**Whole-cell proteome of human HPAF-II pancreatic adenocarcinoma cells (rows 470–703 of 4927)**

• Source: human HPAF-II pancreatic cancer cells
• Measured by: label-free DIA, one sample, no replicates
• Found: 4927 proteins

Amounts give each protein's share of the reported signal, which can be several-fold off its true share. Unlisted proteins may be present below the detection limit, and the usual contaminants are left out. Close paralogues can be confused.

{"Rank": 470, "Gene name": "DDX3X", "Protein": "ATP-dependent RNA helicase DDX3X", "Share (%)": 0.033}
{"Rank": 471, "Gene name": "GSTO1", "Protein": "Glutathione S-transferase omega-1", "Share (%)": 0.033}
{"Rank": 472, "Gene name": "RPL14", "Protein": "Large ribosomal subunit protein eL14", "Share (%)": 0.033}
{"Rank": 473, "Gene name": "CBR1", "Protein": "Carbonyl reductase [NADPH] 1", "Share (%)": 0.033}
{"Rank": 474, "Gene name": "TAF15", "Protein": "TATA-binding protein-associated factor 2N", "Share (%)": 0.033}
{"Rank": 475, "Gene name": "SMC3", "Protein": "Structural maintenance of chromosomes protein 3", "Share (%)": 0.032}
{"Rank": 476, "Gene name": "EIF4A3", "Protein": "Eukaryotic initiation factor 4A-III", "Share (%)": 0.032}
{"Rank": 477, "Gene name": "SOD1", "Protein": "Superoxide dismutase [Cu-Zn]", "Share (%)": 0.032}
{"Rank": 478, "Gene name": "SMARCA5", "Protein": "SWI/SNF-related matrix-associated actin-dependent regulator of chromatin subfamily A member 5", "Share (%)": 0.032}
{"Rank": 479, "Gene name": "RPS7", "Protein": "Small ribosomal subunit protein eS7", "Share (%)": 0.032}
{"Rank": 480, "Gene name": "FKBP1A", "Protein": "Peptidyl-prolyl cis-trans isomerase FKBP1A", "Share (%)": 0.032}
{"Rank": 481, "Gene name": "GNAI2", "Protein": "Guanine nucleotide-binding protein G(i) subunit alpha-2", "Share (%)": 0.032}
{"Rank": 482, "Gene name": "TPM2", "Protein": "Tropomyosin beta chain", "Share (%)": 0.032}
{"Rank": 483, "Gene name": "SEPTIN2", "Protein": "Septin-2", "Share (%)": 0.032}
{"Rank": 484, "Gene name": "RPS25", "Protein": "Small ribosomal subunit protein eS25", "Share (%)": 0.031}
{"Rank": 485, "Gene name": "GNB1", "Protein": "Guanine nucleotide-binding protein G(I)/G(S)/G(T) subunit beta-1", "Share (%)": 0.031}
{"Rank": 486, "Gene name": "DLST", "Protein": "Dihydrolipoyllysine-residue succinyltransferase component of 2-oxoglutarate dehydrogenase complex, mitochondrial", "Share (%)": 0.031}
{"Rank": 487, "Gene name": "CYB5R3", "Protein": "NADH-cytochrome b5 reductase 3", "Share (%)": 0.031}
{"Rank": 488, "Gene name": "TMED10", "Protein": "Transmembrane emp24 domain-containing protein 10", "Share (%)": 0.031}
{"Rank": 489, "Gene name": "ARCN1", "Protein": "Coatomer subunit delta", "Share (%)": 0.031}
{"Rank": 490, "Gene name": "CYCS", "Protein": "Cytochrome c", "Share (%)": 0.031}
{"Rank": 491, "Gene name": "PSMA5", "Protein": "Proteasome subunit alpha type-5", "Share (%)": 0.031}
{"Rank": 492, "Gene name": "RPL31", "Protein": "Large ribosomal subunit protein eL31", "Share (%)": 0.031}
{"Rank": 493, "Gene name": "HNRNPA0", "Protein": "Heterogeneous nuclear ribonucleoprotein A0", "Share (%)": 0.031}
{"Rank": 494, "Gene name": "RAB7A", "Protein": "Ras-related protein Rab-7a", "Share (%)": 0.031}
{"Rank": 495, "Gene name": "PSMC2", "Protein": "26S proteasome regulatory subunit 7", "Share (%)": 0.03}
{"Rank": 496, "Gene name": "GFPT1", "Protein": "Glutamine--fructose-6-phosphate aminotransferase [isomerizing] 1", "Share (%)": 0.03}
{"Rank": 497, "Gene name": "PPP2CB", "Protein": "Serine/threonine-protein phosphatase 2A catalytic subunit beta isoform", "Share (%)": 0.03}
{"Rank": 498, "Gene name": "ATP5PB", "Protein": "ATP synthase peripheral stalk subunit b, mitochondrial", "Share (%)": 0.03}
{"Rank": 499, "Gene name": "CORO1B", "Protein": "Coronin-1B", "Share (%)": 0.03}
{"Rank": 500, "Gene name": "RNF213", "Protein": "E3 ubiquitin-protein ligase RNF213", "Share (%)": 0.03}
{"Rank": 501, "Gene name": "RPL32", "Protein": "Large ribosomal subunit protein eL32", "Share (%)": 0.03}
{"Rank": 502, "Gene name": "OLA1", "Protein": "Obg-like ATPase 1", "Share (%)": 0.03}
{"Rank": 503, "Gene name": "NARS1", "Protein": "Asparagine--tRNA ligase, cytoplasmic", "Share (%)": 0.03}
{"Rank": 504, "Gene name": "NOP56", "Protein": "Nucleolar protein 56", "Share (%)": 0.03}
{"Rank": 505, "Gene name": "ATP5PO", "Protein": "ATP synthase peripheral stalk subunit OSCP, mitochondrial", "Share (%)": 0.03}
{"Rank": 506, "Gene name": "PSMD3", "Protein": "26S proteasome non-ATPase regulatory subunit 3", "Share (%)": 0.03}
{"Rank": 507, "Gene name": "TMED2", "Protein": "Transmembrane emp24 domain-containing protein 2", "Share (%)": 0.03}
{"Rank": 508, "Gene name": "RPN2", "Protein": "Dolichyl-diphosphooligosaccharide--protein glycosyltransferase subunit 2", "Share (%)": 0.03}
{"Rank": 509, "Gene name": "COMT", "Protein": "Catechol O-methyltransferase", "Share (%)": 0.03}
{"Rank": 510, "Gene name": "HARS1", "Protein": "Histidine--tRNA ligase, cytoplasmic", "Share (%)": 0.03}
{"Rank": 511, "Gene name": "B2M", "Protein": "Beta-2-microglobulin", "Share (%)": 0.03}
{"Rank": 512, "Gene name": "PRPF19", "Protein": "Pre-mRNA-processing factor 19", "Share (%)": 0.03}
{"Rank": 513, "Gene name": "RANBP2", "Protein": "E3 SUMO-protein ligase RanBP2", "Share (%)": 0.03}
{"Rank": 514, "Gene name": "RPL27A", "Protein": "Large ribosomal subunit protein uL15", "Share (%)": 0.03}
{"Rank": 515, "Gene name": "LARS1", "Protein": "Leucine--tRNA ligase, cytoplasmic", "Share (%)": 0.03}
{"Rank": 516, "Gene name": "APEX1", "Protein": "DNA repair nuclease/redox regulator APEX1", "Share (%)": 0.029}
{"Rank": 517, "Gene name": "KHDRBS1", "Protein": "KH domain-containing, RNA-binding, signal transduction-associated protein 1", "Share (%)": 0.029}
{"Rank": 518, "Gene name": "FKBP3", "Protein": "Peptidyl-prolyl cis-trans isomerase FKBP3", "Share (%)": 0.029}
{"Rank": 519, "Gene name": "PSMB1", "Protein": "Proteasome subunit beta type-1", "Share (%)": 0.029}
{"Rank": 520, "Gene name": "TCOF1", "Protein": "Treacle protein", "Share (%)": 0.029}
{"Rank": 521, "Gene name": "RTN3", "Protein": "Reticulon-3", "Share (%)": 0.029}
{"Rank": 522, "Gene name": "ATP5F1C", "Protein": "ATP synthase F(1) complex subunit gamma, mitochondrial", "Share (%)": 0.029}
{"Rank": 523, "Gene name": "PSMC5", "Protein": "26S proteasome regulatory subunit 8", "Share (%)": 0.029}
{"Rank": 524, "Gene name": "UQCRH", "Protein": "Cytochrome b-c1 complex subunit 6, mitochondrial", "Share (%)": 0.029}
{"Rank": 525, "Gene name": "PSAP", "Protein": "Prosaposin", "Share (%)": 0.029}
{"Rank": 526, "Gene name": "AIFM1", "Protein": "Apoptosis-inducing factor 1, mitochondrial", "Share (%)": 0.028}
{"Rank": 527, "Gene name": "LMAN1", "Protein": "Protein ERGIC-53", "Share (%)": 0.028}
{"Rank": 528, "Gene name": "REEP5", "Protein": "Receptor expression-enhancing protein 5", "Share (%)": 0.028}
{"Rank": 529, "Gene name": "FBL", "Protein": "rRNA 2'-O-methyltransferase fibrillarin", "Share (%)": 0.028}
{"Rank": 530, "Gene name": "RPL36A", "Protein": "Large ribosomal subunit protein eL42", "Share (%)": 0.028}
{"Rank": 531, "Gene name": "QARS1", "Protein": "Glutamine--tRNA ligase", "Share (%)": 0.028}
{"Rank": 532, "Gene name": "H2AZ1", "Protein": "Histone H2A.Z", "Share (%)": 0.028}
{"Rank": 533, "Gene name": "LUC7L2", "Protein": "Putative RNA-binding protein Luc7-like 2", "Share (%)": 0.028}
{"Rank": 534, "Gene name": "DNM2", "Protein": "Dynamin-2", "Share (%)": 0.028}
{"Rank": 535, "Gene name": "UBE2N", "Protein": "Ubiquitin-conjugating enzyme E2 N", "Share (%)": 0.028}
{"Rank": 536, "Gene name": "EIF3I", "Protein": "Eukaryotic translation initiation factor 3 subunit I", "Share (%)": 0.028}
{"Rank": 537, "Gene name": "UQCRC1", "Protein": "Cytochrome b-c1 complex subunit 1, mitochondrial", "Share (%)": 0.028}
{"Rank": 538, "Gene name": "CEACAM6", "Protein": "Cell adhesion molecule CEACAM6", "Share (%)": 0.028}
{"Rank": 539, "Gene name": "UGGT1", "Protein": "UDP-glucose:glycoprotein glucosyltransferase 1", "Share (%)": 0.028}
{"Rank": 540, "Gene name": "PSMA4", "Protein": "Proteasome subunit alpha type-4", "Share (%)": 0.028}
{"Rank": 541, "Gene name": "PLS1", "Protein": "Plastin-1", "Share (%)": 0.028}
{"Rank": 542, "Gene name": "EFTUD2", "Protein": "116 kDa U5 small nuclear ribonucleoprotein component", "Share (%)": 0.028}
{"Rank": 543, "Gene name": "CAD", "Protein": "Multifunctional protein CAD", "Share (%)": 0.028}
{"Rank": 544, "Gene name": "DDX1", "Protein": "ATP-dependent RNA helicase DDX1", "Share (%)": 0.027}
{"Rank": 545, "Gene name": "COX4I1", "Protein": "Cytochrome c oxidase subunit 4 isoform 1, mitochondrial", "Share (%)": 0.027}
{"Rank": 546, "Gene name": "FDFT1", "Protein": "Squalene synthase", "Share (%)": 0.027}
{"Rank": 547, "Gene name": "CYFIP1", "Protein": "Cytoplasmic FMR1-interacting protein 1", "Share (%)": 0.027}
{"Rank": 548, "Gene name": "PSMD6", "Protein": "26S proteasome non-ATPase regulatory subunit 6", "Share (%)": 0.027}
{"Rank": 549, "Gene name": "PSMD11", "Protein": "26S proteasome non-ATPase regulatory subunit 11", "Share (%)": 0.027}
{"Rank": 550, "Gene name": "CAB39", "Protein": "Calcium-binding protein 39", "Share (%)": 0.027}
{"Rank": 551, "Gene name": "NACA", "Protein": "Nascent polypeptide-associated complex subunit alpha, muscle-specific form", "Share (%)": 0.027}
{"Rank": 552, "Gene name": "SNRPA", "Protein": "U1 small nuclear ribonucleoprotein A", "Share (%)": 0.027}
{"Rank": 553, "Gene name": "EPS8", "Protein": "Epidermal growth factor receptor kinase substrate 8", "Share (%)": 0.027}
{"Rank": 554, "Gene name": "RPL22", "Protein": "Large ribosomal subunit protein eL22", "Share (%)": 0.027}
{"Rank": 555, "Gene name": "ILF2", "Protein": "Interleukin enhancer-binding factor 2", "Share (%)": 0.027}
{"Rank": 556, "Gene name": "SRSF2", "Protein": "Serine/arginine-rich splicing factor 2", "Share (%)": 0.027}
{"Rank": 557, "Gene name": "SNRNP70", "Protein": "U1 small nuclear ribonucleoprotein 70 kDa", "Share (%)": 0.027}
{"Rank": 558, "Gene name": "PSMD13", "Protein": "26S proteasome non-ATPase regulatory subunit 13", "Share (%)": 0.027}
{"Rank": 559, "Gene name": "ACTR2", "Protein": "Actin-related protein 2", "Share (%)": 0.027}
{"Rank": 560, "Gene name": "TMED7", "Protein": "Transmembrane emp24 domain-containing protein 7", "Share (%)": 0.027}
{"Rank": 561, "Gene name": "NOP58", "Protein": "Nucleolar protein 58", "Share (%)": 0.026}
{"Rank": 562, "Gene name": "ASNS", "Protein": "Asparagine synthetase [glutamine-hydrolyzing]", "Share (%)": 0.026}
{"Rank": 563, "Gene name": "CLTA", "Protein": "Clathrin light chain A", "Share (%)": 0.026}
{"Rank": 564, "Gene name": "TFRC", "Protein": "Transferrin receptor protein 1", "Share (%)": 0.026}
{"Rank": 565, "Gene name": "PSMC6", "Protein": "26S proteasome regulatory subunit 10B", "Share (%)": 0.026}
{"Rank": 566, "Gene name": "RAB5C", "Protein": "Ras-related protein Rab-5C", "Share (%)": 0.026}
{"Rank": 567, "Gene name": "PAK2", "Protein": "Serine/threonine-protein kinase PAK 2", "Share (%)": 0.026}
{"Rank": 568, "Gene name": "PGRMC1", "Protein": "Membrane-associated progesterone receptor component 1", "Share (%)": 0.026}
{"Rank": 569, "Gene name": "ZMPSTE24", "Protein": "CAAX prenyl protease 1 homolog", "Share (%)": 0.026}
{"Rank": 570, "Gene name": "TRA2B", "Protein": "Transformer-2 protein homolog beta", "Share (%)": 0.026}
{"Rank": 571, "Gene name": "LAD1", "Protein": "Ladinin-1", "Share (%)": 0.026}
{"Rank": 572, "Gene name": "RCN1", "Protein": "Reticulocalbin-1", "Share (%)": 0.026}
{"Rank": 573, "Gene name": "PARP1", "Protein": "Poly [ADP-ribose] polymerase 1", "Share (%)": 0.026}
{"Rank": 574, "Gene name": "TTLL12", "Protein": "Tubulin--tyrosine ligase-like protein 12", "Share (%)": 0.026}
{"Rank": 575, "Gene name": "TRIM25", "Protein": "E3 ubiquitin/ISG15 ligase TRIM25", "Share (%)": 0.026}
{"Rank": 576, "Gene name": "ACO2", "Protein": "Aconitate hydratase, mitochondrial", "Share (%)": 0.026}
{"Rank": 577, "Gene name": "UBR4", "Protein": "E3 ubiquitin-protein ligase UBR4", "Share (%)": 0.026}
{"Rank": 578, "Gene name": "RTCB", "Protein": "RNA-splicing ligase RtcB homolog", "Share (%)": 0.026}
{"Rank": 579, "Gene name": "BCLAF1", "Protein": "Bcl-2-associated transcription factor 1", "Share (%)": 0.025}
{"Rank": 580, "Gene name": "PSMC3", "Protein": "26S proteasome regulatory subunit 6A", "Share (%)": 0.025}
{"Rank": 581, "Gene name": "SF3A1", "Protein": "Splicing factor 3A subunit 1", "Share (%)": 0.025}
{"Rank": 582, "Gene name": "COX6B1", "Protein": "Cytochrome c oxidase subunit 6B1", "Share (%)": 0.025}
{"Rank": 583, "Gene name": "PCBP2", "Protein": "Poly(rC)-binding protein 2", "Share (%)": 0.025}
{"Rank": 584, "Gene name": "HPRT1", "Protein": "Hypoxanthine-guanine phosphoribosyltransferase", "Share (%)": 0.025}
{"Rank": 585, "Gene name": "NASP", "Protein": "Nuclear autoantigenic sperm protein", "Share (%)": 0.025}
{"Rank": 586, "Gene name": "FLNC", "Protein": "Filamin-C", "Share (%)": 0.025}
{"Rank": 587, "Gene name": "AKAP12", "Protein": "A-kinase anchor protein 12", "Share (%)": 0.025}
{"Rank": 588, "Gene name": "ATL3", "Protein": "Atlastin-3", "Share (%)": 0.025}
{"Rank": 589, "Gene name": "PAICS", "Protein": "Bifunctional phosphoribosylaminoimidazole carboxylase/phosphoribosylaminoimidazole succinocarboxamide synthetase", "Share (%)": 0.025}
{"Rank": 590, "Gene name": "OPA1", "Protein": "Dynamin-like GTPase OPA1, mitochondrial", "Share (%)": 0.025}
{"Rank": 591, "Gene name": "SFXN1", "Protein": "Sideroflexin-1", "Share (%)": 0.025}
{"Rank": 592, "Gene name": "SSRP1", "Protein": "FACT complex subunit SSRP1", "Share (%)": 0.025}
{"Rank": 593, "Gene name": "CYB5B", "Protein": "Cytochrome b5 type B", "Share (%)": 0.025}
{"Rank": 594, "Gene name": "ANXA7", "Protein": "Annexin A7", "Share (%)": 0.025}
{"Rank": 595, "Gene name": "MYO6", "Protein": "Unconventional myosin-VI", "Share (%)": 0.025}
{"Rank": 596, "Gene name": "TJP2", "Protein": "Tight junction protein 2", "Share (%)": 0.025}
{"Rank": 597, "Gene name": "MYL9", "Protein": "Myosin regulatory light polypeptide 9", "Share (%)": 0.024}
{"Rank": 598, "Gene name": "CDC42", "Protein": "Cell division control protein 42 homolog", "Share (%)": 0.024}
{"Rank": 599, "Gene name": "BSG", "Protein": "Basigin", "Share (%)": 0.024}
{"Rank": 600, "Gene name": "CNDP2", "Protein": "Cytosolic non-specific dipeptidase", "Share (%)": 0.024}
{"Rank": 601, "Gene name": "CSNK2A1", "Protein": "Casein kinase II subunit alpha", "Share (%)": 0.024}
{"Rank": 602, "Gene name": "SLC3A2", "Protein": "Amino acid transporter heavy chain SLC3A2", "Share (%)": 0.024}
{"Rank": 603, "Gene name": "WARS1", "Protein": "Tryptophan--tRNA ligase, cytoplasmic", "Share (%)": 0.024}
{"Rank": 604, "Gene name": "GSPT1", "Protein": "Eukaryotic peptide chain release factor GTP-binding subunit ERF3A", "Share (%)": 0.024}
{"Rank": 605, "Gene name": "MTCH2", "Protein": "Mitochondrial carrier homolog 2", "Share (%)": 0.024}
{"Rank": 606, "Gene name": "FARSB", "Protein": "Phenylalanine--tRNA ligase beta subunit", "Share (%)": 0.024}
{"Rank": 607, "Gene name": "BZW1", "Protein": "eIF5-mimic protein 2", "Share (%)": 0.024}
{"Rank": 608, "Gene name": "RPS24", "Protein": "Small ribosomal subunit protein eS24", "Share (%)": 0.024}
{"Rank": 609, "Gene name": "BOLA2", "Protein": "BolA-like protein 2", "Share (%)": 0.024}
{"Rank": 610, "Gene name": "EIF4B", "Protein": "Eukaryotic translation initiation factor 4B", "Share (%)": 0.024}
{"Rank": 611, "Gene name": "YWHAH", "Protein": "14-3-3 protein eta", "Share (%)": 0.024}
{"Rank": 612, "Gene name": "VPS35", "Protein": "Vacuolar protein sorting-associated protein 35", "Share (%)": 0.024}
{"Rank": 613, "Gene name": "CHMP4B", "Protein": "Charged multivesicular body protein 4b", "Share (%)": 0.024}
{"Rank": 614, "Gene name": "MACF1", "Protein": "Microtubule-actin cross-linking factor 1, isoforms 1/2/3/4/5", "Share (%)": 0.024}
{"Rank": 615, "Gene name": "IGF2BP3", "Protein": "Insulin-like growth factor 2 mRNA-binding protein 3", "Share (%)": 0.024}
{"Rank": 616, "Gene name": "ITGA6", "Protein": "Integrin alpha-6", "Share (%)": 0.024}
{"Rank": 617, "Gene name": "HNRNPAB", "Protein": "Heterogeneous nuclear ribonucleoprotein A/B", "Share (%)": 0.024}
{"Rank": 618, "Gene name": "RBM14", "Protein": "RNA-binding protein 14", "Share (%)": 0.024}
{"Rank": 619, "Gene name": "G3BP1", "Protein": "Ras GTPase-activating protein-binding protein 1", "Share (%)": 0.024}
{"Rank": 620, "Gene name": "AP2A1", "Protein": "AP-2 complex subunit alpha-1", "Share (%)": 0.024}
{"Rank": 621, "Gene name": "DDX21", "Protein": "Nucleolar RNA helicase 2", "Share (%)": 0.023}
{"Rank": 622, "Gene name": "PPA2", "Protein": "Inorganic pyrophosphatase 2, mitochondrial", "Share (%)": 0.023}
{"Rank": 623, "Gene name": "ELOC", "Protein": "Elongin-C", "Share (%)": 0.023}
{"Rank": 624, "Gene name": "CBX3", "Protein": "Chromobox protein homolog 3", "Share (%)": 0.023}
{"Rank": 625, "Gene name": "TECR", "Protein": "Very-long-chain enoyl-CoA reductase", "Share (%)": 0.023}
{"Rank": 626, "Gene name": "HDLBP", "Protein": "Vigilin", "Share (%)": 0.023}
{"Rank": 627, "Gene name": "CORO1C", "Protein": "Coronin-1C", "Share (%)": 0.023}
{"Rank": 628, "Gene name": "DHRS9", "Protein": "Dehydrogenase/reductase SDR family member 9", "Share (%)": 0.023}
{"Rank": 629, "Gene name": "PSME2", "Protein": "Proteasome activator complex subunit 2", "Share (%)": 0.023}
{"Rank": 630, "Gene name": "STT3A", "Protein": "Dolichyl-diphosphooligosaccharide--protein glycosyltransferase subunit STT3A", "Share (%)": 0.023}
{"Rank": 631, "Gene name": "SSBP1", "Protein": "Single-stranded DNA-binding protein, mitochondrial", "Share (%)": 0.023}
{"Rank": 632, "Gene name": "ACSL3", "Protein": "Fatty acid CoA ligase Acsl3", "Share (%)": 0.023}
{"Rank": 633, "Gene name": "CUL4B", "Protein": "Cullin-4B", "Share (%)": 0.023}
{"Rank": 634, "Gene name": "ABHD11", "Protein": "sn-1-specific diacylglycerol lipase ABHD11", "Share (%)": 0.023}
{"Rank": 635, "Gene name": "NSUN2", "Protein": "RNA cytosine C(5)-methyltransferase NSUN2", "Share (%)": 0.023}
{"Rank": 636, "Gene name": "RPS21", "Protein": "Small ribosomal subunit protein eS21", "Share (%)": 0.023}
{"Rank": 637, "Gene name": "SDHA", "Protein": "Succinate dehydrogenase [ubiquinone] flavoprotein subunit, mitochondrial", "Share (%)": 0.023}
{"Rank": 638, "Gene name": "PFKM", "Protein": "ATP-dependent 6-phosphofructokinase, muscle type", "Share (%)": 0.023}
{"Rank": 639, "Gene name": "MAT2A", "Protein": "S-adenosylmethionine synthase isoform type-2", "Share (%)": 0.023}
{"Rank": 640, "Gene name": "PKP2", "Protein": "Plakophilin-2", "Share (%)": 0.023}
{"Rank": 641, "Gene name": "STK3", "Protein": "Serine/threonine-protein kinase 3", "Share (%)": 0.023}
{"Rank": 642, "Gene name": "RPS17", "Protein": "Small ribosomal subunit protein eS17", "Share (%)": 0.022}
{"Rank": 643, "Gene name": "IGF2BP2", "Protein": "Insulin-like growth factor 2 mRNA-binding protein 2", "Share (%)": 0.022}
{"Rank": 644, "Gene name": "SLC2A1", "Protein": "Solute carrier family 2, facilitated glucose transporter member 1", "Share (%)": 0.022}
{"Rank": 645, "Gene name": "ACTBL2", "Protein": "Beta-actin-like protein 2", "Share (%)": 0.022}
{"Rank": 646, "Gene name": "MYBBP1A", "Protein": "Myb-binding protein 1A", "Share (%)": 0.022}
{"Rank": 647, "Gene name": "ETF1", "Protein": "Eukaryotic peptide chain release factor subunit 1", "Share (%)": 0.022}
{"Rank": 648, "Gene name": "RALB", "Protein": "Ras-related protein Ral-B", "Share (%)": 0.022}
{"Rank": 649, "Gene name": "EIF3E", "Protein": "Eukaryotic translation initiation factor 3 subunit E", "Share (%)": 0.022}
{"Rank": 650, "Gene name": "PSMB3", "Protein": "Proteasome subunit beta type-3", "Share (%)": 0.022}
{"Rank": 651, "Gene name": "ATAD3A", "Protein": "ATPase family AAA domain-containing protein 3A", "Share (%)": 0.022}
{"Rank": 652, "Gene name": "HUWE1", "Protein": "E3 ubiquitin-protein ligase HUWE1", "Share (%)": 0.022}
{"Rank": 653, "Gene name": "ERP44", "Protein": "Endoplasmic reticulum resident protein 44", "Share (%)": 0.022}
{"Rank": 654, "Gene name": "PAFAH1B1", "Protein": "Platelet-activating factor acetylhydrolase IB subunit beta", "Share (%)": 0.022}
{"Rank": 655, "Gene name": "NUP93", "Protein": "Nuclear pore complex protein Nup93", "Share (%)": 0.022}
{"Rank": 656, "Gene name": "MARS1", "Protein": "Methionine--tRNA ligase, cytoplasmic", "Share (%)": 0.022}
{"Rank": 657, "Gene name": "RAD23B", "Protein": "UV excision repair protein RAD23 homolog B", "Share (%)": 0.022}
{"Rank": 658, "Gene name": "NT5E", "Protein": "5'-nucleotidase", "Share (%)": 0.022}
{"Rank": 659, "Gene name": "SSR4", "Protein": "Translocon-associated protein subunit delta", "Share (%)": 0.022}
{"Rank": 660, "Gene name": "TNPO1", "Protein": "Transportin-1", "Share (%)": 0.022}
{"Rank": 661, "Gene name": "GNPNAT1", "Protein": "Glucosamine 6-phosphate N-acetyltransferase", "Share (%)": 0.022}
{"Rank": 662, "Gene name": "SMC1A", "Protein": "Structural maintenance of chromosomes protein 1A", "Share (%)": 0.022}
{"Rank": 663, "Gene name": "OTUB1", "Protein": "Ubiquitin thioesterase OTUB1", "Share (%)": 0.022}
{"Rank": 664, "Gene name": "HPCAL1", "Protein": "Hippocalcin-like protein 1", "Share (%)": 0.021}
{"Rank": 665, "Gene name": "HK1", "Protein": "Hexokinase-1", "Share (%)": 0.021}
{"Rank": 666, "Gene name": "RAD50", "Protein": "DNA repair protein RAD50", "Share (%)": 0.021}
{"Rank": 667, "Gene name": "TOP2A", "Protein": "DNA topoisomerase 2-alpha", "Share (%)": 0.021}
{"Rank": 668, "Gene name": "CACYBP", "Protein": "Calcyclin-binding protein", "Share (%)": 0.021}
{"Rank": 669, "Gene name": "EPCAM", "Protein": "Epithelial cell adhesion molecule", "Share (%)": 0.021}
{"Rank": 670, "Gene name": "EIF5B", "Protein": "Eukaryotic translation initiation factor 5B", "Share (%)": 0.021}
{"Rank": 671, "Gene name": "VAPA", "Protein": "Vesicle-associated membrane protein-associated protein A", "Share (%)": 0.021}
{"Rank": 672, "Gene name": "CTPS1", "Protein": "CTP synthase 1", "Share (%)": 0.021}
{"Rank": 673, "Gene name": "PPP2R2A", "Protein": "Serine/threonine-protein phosphatase 2A 55 kDa regulatory subunit B alpha isoform", "Share (%)": 0.021}
{"Rank": 674, "Gene name": "EPHA2", "Protein": "Ephrin type-A receptor 2", "Share (%)": 0.021}
{"Rank": 675, "Gene name": "MAP4", "Protein": "Microtubule-associated protein 4", "Share (%)": 0.021}
{"Rank": 676, "Gene name": "CHD4", "Protein": "Chromodomain-helicase-DNA-binding protein 4", "Share (%)": 0.021}
{"Rank": 677, "Gene name": "SBDS", "Protein": "Ribosome maturation protein SBDS", "Share (%)": 0.021}
{"Rank": 678, "Gene name": "EPPK1", "Protein": "Epiplakin", "Share (%)": 0.021}
{"Rank": 679, "Gene name": "NANS", "Protein": "N-acetylneuraminate-9-phosphate synthase", "Share (%)": 0.021}
{"Rank": 680, "Gene name": "PPP1R12A", "Protein": "Protein phosphatase 1 regulatory subunit 12A", "Share (%)": 0.021}
{"Rank": 681, "Gene name": "RPS27", "Protein": "Small ribosomal subunit protein eS27", "Share (%)": 0.021}
{"Rank": 682, "Gene name": "PABPN1", "Protein": "Polyadenylate-binding protein 2", "Share (%)": 0.021}
{"Rank": 683, "Gene name": "PUF60", "Protein": "Poly(U)-binding-splicing factor PUF60", "Share (%)": 0.021}
{"Rank": 684, "Gene name": "PSMB7", "Protein": "Proteasome subunit beta type-7", "Share (%)": 0.021}
{"Rank": 685, "Gene name": "FXR1", "Protein": "RNA-binding protein FXR1", "Share (%)": 0.021}
{"Rank": 686, "Gene name": "NIBAN2", "Protein": "Protein Niban 2", "Share (%)": 0.021}
{"Rank": 687, "Gene name": "ANK3", "Protein": "Ankyrin-3", "Share (%)": 0.021}
{"Rank": 688, "Gene name": "SRSF9", "Protein": "Serine/arginine-rich splicing factor 9", "Share (%)": 0.021}
{"Rank": 689, "Gene name": "TUBB3", "Protein": "Tubulin beta-3 chain", "Share (%)": 0.021}
{"Rank": 690, "Gene name": "RNH1", "Protein": "Ribonuclease inhibitor", "Share (%)": 0.021}
{"Rank": 691, "Gene name": "ANP32B", "Protein": "Acidic leucine-rich nuclear phosphoprotein 32 family member B", "Share (%)": 0.021}
{"Rank": 692, "Gene name": "SLC25A11", "Protein": "Mitochondrial 2-oxoglutarate/malate carrier protein", "Share (%)": 0.021}
{"Rank": 693, "Gene name": "VPS29", "Protein": "Vacuolar protein sorting-associated protein 29", "Share (%)": 0.02}
{"Rank": 694, "Gene name": "TPM3", "Protein": "Tropomyosin alpha-3 chain", "Share (%)": 0.02}
{"Rank": 695, "Gene name": "SLC25A13", "Protein": "Electrogenic aspartate/glutamate antiporter SLC25A13, mitochondrial", "Share (%)": 0.02}
{"Rank": 696, "Gene name": "HINT1", "Protein": "Adenosine 5'-monophosphoramidase HINT1", "Share (%)": 0.02}
{"Rank": 697, "Gene name": "HSD17B4", "Protein": "Peroxisomal multifunctional enzyme type 2", "Share (%)": 0.02}
{"Rank": 698, "Gene name": "RCC2", "Protein": "Protein RCC2", "Share (%)": 0.02}
{"Rank": 699, "Gene name": "GSS", "Protein": "Glutathione synthetase", "Share (%)": 0.02}
{"Rank": 700, "Gene name": "CALB2", "Protein": "Calretinin", "Share (%)": 0.02}
{"Rank": 701, "Gene name": "IDH2", "Protein": "Isocitrate dehydrogenase [NADP], mitochondrial", "Share (%)": 0.02}
{"Rank": 702, "Gene name": "IPO7", "Protein": "Importin-7", "Share (%)": 0.02}
{"Rank": 703, "Gene name": "CTSZ", "Protein": "Cathepsin Z", "Share (%)": 0.02}